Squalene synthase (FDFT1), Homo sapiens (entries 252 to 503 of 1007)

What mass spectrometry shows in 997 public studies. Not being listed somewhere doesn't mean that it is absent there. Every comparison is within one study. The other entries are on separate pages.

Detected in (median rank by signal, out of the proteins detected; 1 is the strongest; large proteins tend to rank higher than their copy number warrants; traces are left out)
* MFM223 and MDA-MB-231 cells | rank 1700 of 6900 (1 study)
* IGROV1 cells | rank 1500 of 5200 (1 study)
* HFE145 cells | rank 990 of 2400 (1 study)
* KBM-7 cells | rank 1800 of 7500 (1 study)
* NCI-H660 cells | rank 2000 of 9500 (1 study)
* MNT-1 cells | rank 1500 of 5800 (2 studies, 930 to 2200)
* PEER cells | rank 1200 of 3400 (1 study)
* EOL-1 cells | rank 1600 of 5900 (1 study)
* LP-1 cells | rank 1800 of 8100 (1 study)
* hepatocyte spheroids | rank 1200 of 3400 (2 studies, 950 to 1500)
* D283 Med cells | rank 2000 of 9600 (1 study)
* SW1710 cells | rank 1000 of 2500 (1 study)
* brain microvascular endothelial cells | rank 1500 of 4900 (5 studies, 1100 to 1800)
* neuroblastoma cells | rank 1300 of 3800 (1 study)
* KCNR cells | rank 2000 of 8700 (1 study)
* cholangiocytes | rank 1800 of 7500 (1 study)
* iPSC-derived cardiomyocytes | rank 1600 of 6100 (6 studies, 74 to 2300)
* cortical organoids | rank 1500 of 4900 (4 studies, 820 to 1600)
* SIG-M5 cells | rank 1600 of 5800 (1 study)
* KARPAS-45 cells | rank 1200 of 3400 (1 study)
* THP-1 macrophages | rank 1500 of 4800 (7 studies, 1100 to 1600)
* MCF-7 cells | rank 1500 of 5300 (24 studies, middle half 1300 to 1900)
* 3D bone model | rank 1200 of 3300 (1 study)
* U-87 MG cells | rank 1600 of 5400 (2 studies, 1500 to 1600)
* iPSC-derived podocytes | rank 1200 of 3400 (1 study)
* testis | rank 1400 of 3900 (2 studies, 810 to 1900)
* iPSC-derived astrocytes (Homo sapiens with JC polyomavirus) | rank 1900 of 7600 (1 study)
* OV81.2 cells | rank 1800 of 7200 (1 study)
* 451Lu cells | rank 1400 of 4000 (1 study)
* urothelial tumor cells | rank 1300 of 3700 (1 study)
* primary hepatocytes | rank 1500 of 4900 (3 studies, 1200 to 1800)
* metastatic pancreatic ductal adenocarcinoma tumor | rank 1800 of 7000 (1 study)
* BT-549 cells | rank 1800 of 7000 (3 studies, 1500 to 2300)
* SKM-1 cells | rank 1700 of 6000 (1 study)
* 1321N1 cells | rank 2300 of 11000 (1 study)
* KYSE-270 cells | rank 2000 of 8300 (1 study)
* TEX cells | rank 1800 of 6800 (1 study)
* KMS-34 cells | rank 1500 of 4700 (1 study)
* OCI-AML5 cells | rank 1700 of 5900 (1 study)
* glioblastoma cells | rank 1600 of 5400 (4 studies, 260 to 4300)
* bone marrow stromal stem cells | rank 1400 of 3700 (1 study)
* trophectoderm stem cells | rank 1200 of 3000 (1 study)
* THP-1 cells | rank 1600 of 5000 (16 studies, middle half 1200 to 1900)
* Caco-2 cells (Homo sapiens with Severe acute respiratory syndrome coronavirus 2) | rank 1600 of 5100 (4 studies, 880 to 3100)
* OCI-AML2 cells | rank 1800 of 6100 (1 study)
* skin organoid epidermis | rank 1900 of 7100 (1 study)
* PEO1 cells | rank 1800 of 6300 (1 study)
* fibroblasts (Homo sapiens with human cytomegalovirus) | rank 1900 of 6600 (1 study)
* H460 cells | rank 1900 of 6500 (1 study)
* HT-1080 cells | rank 1600 of 5000 (5 studies, 1000 to 2200)
* retinal pigment epithelium | rank 1900 of 7100 (1 study)
* LNCaP cells | rank 1800 of 6100 (6 studies, 1000 to 3200)
* teratoma | rank 1300 of 3400 (1 study)
* hESC-derived organoids | rank 2000 of 7200 (1 study)
* HEL92.1.7 cells | rank 1800 of 5800 (1 study)
* OE19 cells | rank 1300 of 3200 (1 study)
* AsPC-1 cells | rank 1700 of 5300 (2 studies, 1100 to 2300)
* SK-N-BE(2) cells (Homo sapiens with Human alphaherpesvirus 3) | rank 1700 of 5600 (1 study)
* epidermis | rank 1000 of 1900 (1 study)
* BT40 cells | rank 1600 of 4600 (1 study)
* 1BR3-hTERT cells | rank 2000 of 7400 (1 study)
* BE(2)-C cells | rank 1700 of 5400 (2 studies, 1200 to 2200)
* adrenal medulla | rank 1200 of 2400 (1 study)
* breast cell lines | rank 1100 of 2300 (1 study)
* Expi293F cells | rank 1400 of 3400 (1 study)
* CFPAC-1 cells | rank 1100 of 2200 (2 studies, 840 to 1400)
* Capan-2 cells | rank 1400 of 3700 (2 studies, 1400 to 1500)
* ARPE-19 cells | rank 1900 of 6600 (2 studies, 1900 to 2000)
* dentate gyrus | rank 1700 of 4900 (1 study)
* dermal microvascular endothelial cells | rank 1900 of 6700 (2 studies, 1100 to 2800)
* Tig120 fibroblasts | rank 1400 of 3500 (1 study)
* BT-20 cells | rank 2200 of 8100 (1 study)
* HFFF-TERT fibroblasts | rank 2000 of 6900 (2 studies, 1700 to 2300)
* MOLT-16 cells | rank 1400 of 3400 (1 study)
* KM12SM cells | rank 2000 of 6700 (1 study)
* hTERT RPE-1 cells | rank 2000 of 7100 (3 studies, 1900 to 4200)
* blastocyst | rank 1900 of 5800 (1 study)
* HEK293T cells | rank 1900 of 5800 (31 studies, middle half 1500 to 2500)
* cytotrophoblast progenitor cells | rank 1300 of 2900 (1 study)
* BT-474 cells | rank 1900 of 6100 (3 studies, 690 to 4200)
* AML cells | rank 1900 of 5800 (4 studies, 1000 to 3800)
* LS180 cells | rank 2600 of 11000 (1 study)
* CD8+ T cells | rank 1300 of 2900 (1 study)
* HUVEC-CS cells | rank 1900 of 5900 (1 study)
* hepatocytes | rank 1500 of 3800 (6 studies, 1300 to 1900)
* cortical plate | rank 1300 of 2600 (1 study)
* iPSC-derived endothelial cells | rank 2000 of 6700 (1 study)
* cultured adipocytes | rank 1900 of 6000 (1 study)
* PNT1A cells | rank 1800 of 5300 (1 study)
* HFE cells | rank 1000 of 1700 (1 study)
* SUP-T1 cells | rank 1300 of 2700 (2 studies, 1000 to 1600)
* liver | rank 1800 of 4800 (16 studies, middle half 1600 to 2100)
* QH cells | rank 1500 of 3500 (1 study)
* Kasumi-1 cells | rank 1800 of 5200 (2 studies, 930 to 2700)
* oocytes | rank 1100 of 1900 (1 study)
* SK-MEL-28 cells | rank 2100 of 7000 (2 studies, 2000 to 2300)
* Caco-2 cells | rank 1800 of 5200 (5 studies, 870 to 3200)
* pancreatic ductal adenocarcinoma cells | rank 970 of 1400 (1 study)
* cancer cell lines | rank 2100 of 6900 (2 studies, 2000 to 2300)
* SD-1 cells | rank 1900 of 5700 (1 study)
* leukemic stem/progenitor cells | rank 2300 of 7800 (1 study)
* peripheral blood leukemia cells | rank 1900 of 5600 (3 studies, 1800 to 2100)
* A549-ACE2 cells | rank 2000 of 5700 (3 studies, 1900 to 2800)
* dermal lymphatic endothelial cells | rank 1800 of 4600 (1 study)
* H1688 cells | rank 1200 of 2200 (1 study)
* tumor pericytes | rank 1900 of 5600 (1 study)
* C3A cells | rank 1500 of 3400 (1 study)
* SKOV3-IP1 cells | rank 2100 of 6300 (1 study)
* fibroblasts | rank 2200 of 7000 (4 studies, 1200 to 2900)
* U251 cells | rank 2200 of 6600 (2 studies, 1300 to 3000)
* cardiac fibroblasts | rank 1500 of 3200 (2 studies, 1400 to 1600)
* A549-ACE2 cells (Homo sapiens with Severe acute respiratory syndrome-related coronavirus) | rank 2000 of 5700 (1 study)
* SeAx cells | rank 1600 of 3500 (1 study)
* A549 cells | rank 2200 of 6500 (23 studies, middle half 1200 to 2700)
* A549 cells (Homo sapiens with Influenza A virus) | rank 2500 of 8600 (3 studies, 2300 to 2900)
* HCT116 cells | rank 2100 of 5800 (25 studies, middle half 1300 to 2900)
* fibroblasts (Homo sapiens with Human betaherpesvirus 5) | rank 2200 of 6900 (1 study)
* T24 cells | rank 1800 of 4400 (4 studies, 1300 to 4300)
* SK-MEL-147 cells | rank 2400 of 8000 (1 study)
* peripheral blood AML blasts | rank 2000 of 5500 (1 study)
* endothelial cells | rank 1800 of 4300 (1 study)
* mesangial cells | rank 2300 of 6800 (1 study)
* OVCAR-3 cells | rank 2600 of 8700 (2 studies, 1700 to 3400)
* A549 cells (Homo sapiens with Simian adenovirus Y25 with Severe acute respiratory syndrome coronavirus 2) | rank 2200 of 6400 (1 study)
* HepaRG cells | rank 1400 of 2400 (1 study)
* SH-SY5Y cells | rank 2400 of 7300 (12 studies, middle half 1700 to 2600)
* THP-1 cells (Homo sapiens with Semliki Forest virus) | rank 2000 of 4900 (1 study)
* MIA PaCa-2 cells | rank 2100 of 5600 (8 studies, middle half 1600 to 2600)
* KURAMOCHI cells | rank 2000 of 5100 (1 study)
* low-density neutrophils | rank 1600 of 3200 (1 study)
* hepatic progenitor cells | rank 1700 of 3400 (1 study)
* hCMEC/D3 cells | rank 2100 of 5500 (2 studies, 2000 to 2200)
* umbilical vein endothelial cells | rank 2300 of 6500 (1 study)
* T cells | rank 1900 of 4200 (6 studies, 350 to 3100)
* WaGa cells (Homo sapiens with Merkel cell polyomavirus) | rank 1900 of 4200 (1 study)
* NCI-H292 cells | rank 2200 of 6000 (1 study)
* A2780 cells | rank 2500 of 7300 (3 studies, 730 to 2600)
* HFF-1 cells | rank 2200 of 5400 (3 studies, 1600 to 3800)
* ERα-CALUX cells | rank 2000 of 4700 (1 study)
* EA.hy926 cells | rank 2600 of 7900 (2 studies, 1900 to 3400)
* MCF7 and T47D cells | rank 2600 of 7400 (1 study)
* foreskin fibroblasts | rank 2100 of 5100 (2 studies, 1500 to 2700)
* hepatic stellate cells | rank 2400 of 6400 (1 study)
* CHME3 cells | rank 1900 of 3800 (1 study)
* placenta barrier model | rank 2500 of 7000 (1 study)
* HFF-1 cells (Homo sapiens with Human betaherpesvirus 5) | rank 2200 of 5100 (1 study)
* MEG-01 cells | rank 2600 of 7300 (2 studies, 1400 to 3800)
* transplanted colon organoids | rank 2100 of 4700 (1 study)
* IMR-32 cells | rank 1700 of 3200 (1 study)
* esophagus | rank 1900 of 3800 (4 studies, 960 to 3900)
* osteoblasts | rank 2600 of 7100 (1 study)
* NCI-H1975 cells | rank 2300 of 5500 (2 studies, 670 to 3900)
* patient-derived tumoroids | rank 2500 of 6600 (1 study)
* neutrophils | rank 1600 of 2500 (1 study)
* glioblastoma primary cells | rank 1800 of 3200 (1 study)
* skin | rank 2000 of 4100 (4 studies, 960 to 2600)
* lentoid bodies | rank 2900 of 8700 (1 study)
* SK-N-BE(2) cells | rank 2600 of 6600 (2 studies, 2000 to 3100)
* skin fibroblasts | rank 2000 of 4100 (3 studies, 1800 to 2900)
* AGS cells | rank 2300 of 5300 (3 studies, 2300 to 3200)
* A549 cells (Homo sapiens with Human adenovirus C serotype 5) | rank 2400 of 5600 (1 study)
* skin-derived mast cells | rank 2000 of 4100 (1 study)
* nasal epithelium ALI culture (Homo sapiens with Severe acute respiratory syndrome coronavirus 2) | rank 2100 of 4300 (1 study)
* brain | rank 2400 of 5500 (2 studies, 1100 to 3600)
* MDA-MB-231 cells | rank 2300 of 5300 (12 studies, middle half 1600 to 3200)
* MDA-MB-231-LM2 cells | rank 2400 of 5600 (1 study)
* mobilized peripheral blood CD34+ cells | rank 2900 of 8300 (1 study)
* PL45 cells | rank 1600 of 2500 (1 study)
* epidermis of skin equivalent | rank 2000 of 3700 (1 study)
* OCI-AML3 cells | rank 2100 of 4300 (3 studies, 1700 to 2700)
* SK-BR-3 cells | rank 2400 of 5600 (1 study)
* nasal epithelium ALI culture | rank 2200 of 4300 (1 study)
* midbrain organoids | rank 2200 of 4400 (2 studies, 1200 to 3200)
* fibroblasts (Homo sapiens with Murine respirovirus) | rank 2800 of 7300 (1 study)
* bile duct | rank 2300 of 4600 (1 study)
* melanoma | rank 2900 of 7300 (3 studies, 1000 to 3800)
* ovarian clear cell carcinoma cells | rank 2600 of 6100 (1 study)
* luminal progenitor cells | rank 2600 of 5800 (1 study)
* HEK293A cells | rank 2200 of 4400 (1 study)
* A-498 cells | rank 2900 of 7400 (1 study)
* ovarian tumor | rank 2900 of 7300 (3 studies, 2300 to 4100)
* iPSC-derived macrophages | rank 3300 of 9100 (1 study)
* pancreatic stellate cells | rank 2300 of 4200 (1 study)
* NCI-H1568 cells | rank 2900 of 7200 (1 study)
* HaCaT cells | rank 3200 of 8400 (3 studies, 2600 to 4700)
* proximal tubular epithelial cells | rank 2800 of 6400 (1 study)
* HFFF-TERT fibroblasts (Homo sapiens with Vaccinia virus) | rank 2900 of 6900 (2 studies, 2900 to 3000)
* KGN cells | rank 2200 of 4100 (3 studies, 900 to 2400)
* pancreatic islets | rank 2700 of 5800 (2 studies, 1500 to 3800)
* differentiated neurons | rank 2000 of 3200 (1 study)
* adipocytes | rank 2200 of 3700 (2 studies, 1500 to 2900)
* OVSAHO cells | rank 2500 of 5000 (1 study)
* MelJuSo cells | rank 2900 of 6700 (1 study)
* HCT-15 cells | rank 2800 of 5900 (2 studies, 1300 to 4200)
* MRC-5 cells (Homo sapiens with Simian adenovirus Y25 with Severe acute respiratory syndrome coronavirus 2) | rank 2800 of 5900 (1 study)
* BeWo b30 cells | rank 2300 of 4000 (1 study)
* CA1 region of hippocampus | rank 2600 of 5300 (1 study)
* RKO cells | rank 2700 of 5600 (6 studies, 1500 to 3900)
* RCC4 cells | rank 2900 of 6300 (1 study)
* SK-MEL-239 cells | rank 2500 of 4700 (1 study)
* dermal fibroblasts | rank 2800 of 5800 (6 studies, 1700 to 4600)
* HFFF2 cells (Homo sapiens with Human betaherpesvirus 5) | rank 3000 of 6800 (1 study)
* ES-2 cells | rank 2600 of 4800 (1 study)
* AML blasts | rank 2800 of 5800 (2 studies, 2700 to 2900)
* cardiac organoids | rank 2100 of 3400 (1 study)
* A549 cells (Homo sapiens with Severe acute respiratory syndrome coronavirus 2) | rank 2400 of 4100 (4 studies, 740 to 2700)
* SaOS-2 cells | rank 3100 of 7000 (1 study)
* kidney tubular epithelial cells | rank 3600 of 9200 (1 study)
* adrenal gland | rank 3100 of 6900 (2 studies, 2800 to 3400)
* 2102Ep cells | rank 2100 of 3200 (1 study)
* colorectal adenoma | rank 2700 of 5200 (2 studies, 2600 to 2800)
* lung microvascular endothelial cells | rank 2500 of 4600 (1 study)
* lung | rank 3500 of 8800 (3 studies, 2000 to 5000)
* A549-ACE2 cells (Homo sapiens with Severe acute respiratory syndrome coronavirus 2) | rank 2800 of 5700 (3 studies, 2300 to 2900)
* colon goblet cells | rank 3100 of 6800 (1 study)
* KM12 cells | rank 2800 of 5500 (2 studies, 2100 to 3500)
* SUM159PT cells | rank 2800 of 5600 (5 studies, 1900 to 4200)
* giant cell tumor of bone cells | rank 3200 of 7000 (1 study)
* K029A cells | rank 3100 of 6600 (1 study)
* Merkel cell carcinoma xenograft tumor (Homo sapiens with Mus musculus) | rank 4000 of 11000 (1 study)
* meibomian gland carcinoma cells | rank 2400 of 3800 (1 study)
* stratum corneum | rank 2300 of 3500 (1 study)
* VCaP cells | rank 3100 of 6300 (2 studies, 2200 to 3900)
* MM.1S cells | rank 3100 of 6400 (4 studies, 840 to 4600)
* SW480 cells | rank 3100 of 6500 (7 studies, 820 to 4800)
* kidney organoids | rank 2400 of 3800 (2 studies, 2100 to 2700)
* peripheral blood leukocytes | rank 2500 of 4100 (1 study)
* VL-17A cells | rank 3100 of 6100 (1 study)
* SW620 cells | rank 3400 of 7300 (2 studies, 3100 to 3700)
* tonsil | rank 2800 of 5000 (1 study)
* skeletal muscle myotubes | rank 2300 of 3300 (1 study)
* MRC-5 cells | rank 3100 of 5900 (1 study)
* BLM cells | rank 3500 of 7700 (1 study)
* pancreatic cancer cells | rank 3100 of 5900 (2 studies, 2600 to 3500)
* SNU-C5 cells (Homo sapiens with Escherichia coli) | rank 3800 of 9100 (1 study)
* skull | rank 2900 of 5100 (1 study)
* iPSC-derived cardioids | rank 2700 of 4600 (1 study)
* LPS141 cells | rank 3300 of 6600 (1 study)
* valve interstitial cells | rank 3500 of 7600 (1 study)
* articular chondrocytes | rank 3500 of 7200 (1 study)
* SNU-C5 cells | rank 3700 of 8000 (1 study)
* liver metastasis | rank 3400 of 7000 (1 study)
* NCI-H2030 cells | rank 3100 of 5600 (2 studies, 2900 to 3200)
* SNU-387 cells | rank 3300 of 6300 (2 studies, 2800 to 3700)
* thoracic aorta | rank 3400 of 6800 (1 study)
* Huh7 xenograft tumor (Homo sapiens with Mus musculus) | rank 2700 of 4400 (1 study)
* medulloblastoma | rank 3500 of 7200 (1 study)
* renal proximal tubular epithelial cells (Homo sapiens with BK polyomavirus) | rank 3600 of 7500 (1 study)
* pelvis | rank 3100 of 5400 (1 study)
* LGG275 astrocytoma cells | rank 3100 of 5300 (1 study)
* stem cell-derived islets | rank 2900 of 4700 (1 study)
* A549 cells (Homo sapiens with Influenza B virus) | rank 3100 of 5300 (1 study)